LOC100157017 – Glyoxylate reductase/hydroxypyruvate reductase in Sus scrofa

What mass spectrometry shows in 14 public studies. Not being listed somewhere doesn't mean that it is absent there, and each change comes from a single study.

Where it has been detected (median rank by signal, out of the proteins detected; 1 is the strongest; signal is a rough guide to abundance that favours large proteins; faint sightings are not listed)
- endometrium: rank 590 of 5100 (1 study)
- fermented sausage (Sus scrofa with Lactococcus lactis): rank 370 of 1900 (1 study)
- liver: rank 650 of 3700 (2 studies, 630 to 670)
- jejunum: rank 720 of 3500 (1 study)
- kidney: rank 820 of 3300 (1 study)
- jejunum: rank 540 of 1300 (1 study)
- duodenum: rank 930 of 3500 (1 study)
- sperm: rank 780 of 1800 (1 study)
- stomach pylorus: rank 1100 of 3000 (1 study)
- ileum: rank 1200 of 3300 (1 study)
- skeletal muscle: rank 1300 of 3000 (1 study)
- sperm: rank 970 of 1700 (1 study)
- caudate nucleus: rank 1900 of 5100 (1 study)
- cerebral cortex: rank 1800 of 4600 (1 study)
- pituitary gland: rank 2200 of 6400 (1 study)
- pancreas: rank 2300 of 6000 (1 study)
- heart left ventricle: rank 2200 of 3500 (1 study)
- distal colon: rank 2100 of 3200 (1 study)

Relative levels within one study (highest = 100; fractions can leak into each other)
- jejunum 100, distal colon 57, proximal colon 51

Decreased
- PEDV infection vs uninfected control, in jejunum of 7-day-old piglets: 3.3x (n=7)
- Duchenne muscular dystrophy model (DMD exon 52 deletion) vs wild type, in skeletal muscle (tibialis cranialis) of 3.5-month-old pigs: 1.7x (n=3)

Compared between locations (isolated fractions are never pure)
- jejunum vs proximal colon, in gastrointestinal mucus of adult pig: 2x higher (n=3)